Title: glnA (Glutamine synthetase) in Pseudomonas aeruginosa

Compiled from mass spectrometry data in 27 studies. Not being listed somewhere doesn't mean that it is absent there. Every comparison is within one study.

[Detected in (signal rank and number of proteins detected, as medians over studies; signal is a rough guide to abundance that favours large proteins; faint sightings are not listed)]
  cultured cells (Pseudomonas aeruginosa with Pseudomonas phage WCHPA-P1): no. 120 of 3400 (1 study)
  cultured cells: no. 120 of 2500 (18 studies, middle half 50 to 140)
  cultured cells (Pseudomonas aeruginosa with Pseudomonas phage phiKZ): no. 150 of 3000 (2 studies, 73 to 220)
  cultured cells (Pseudomonas aeruginosa with Achromobacter xylosoxidans): no. 130 of 840 (1 study)
  intracellular in epithelial cells (Pseudomonas aeruginosa with Homo sapiens): no. 610 of 4200 (1 study)
  pellicle biofilm: no. 520 of 1800 (1 study)

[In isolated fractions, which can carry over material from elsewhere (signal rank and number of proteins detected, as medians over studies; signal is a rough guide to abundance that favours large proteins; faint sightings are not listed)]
  cultured cells, cell surface: no. 39 of 930 (1 study)
  cultured cells, extracellular vesicles: no. 79 of 1500 (2 studies, 56 to 100)
  cultured cells, culture medium: no. 74 of 440 (3 studies, 66 to 93)
  cultured cells, membranes: no. 290 of 3600 (1 study)
  cultured cells, soluble fraction: no. 240 of 2200 (1 study)
  cultured cells, polyphosphate granule-enriched pellet: no. 160 of 720 (1 study)

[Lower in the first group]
  transition to carbon starvation (immediately after switch) vs 48 h nitrogen starvation, in Pseudomonas aeruginosa UCBPP-PA14 cells in MOPS minimal medium: 2.2-fold (n=4)
  24 h carbon starvation (after nitrogen starvation) vs 48 h nitrogen starvation, in Pseudomonas aeruginosa UCBPP-PA14 cells in MOPS minimal medium: 2-fold (n=4)
  nutrient-replete growth vs 48 h nitrogen starvation, in Pseudomonas aeruginosa UCBPP-PA14 cells in MOPS minimal medium: 2.9-fold (n=4)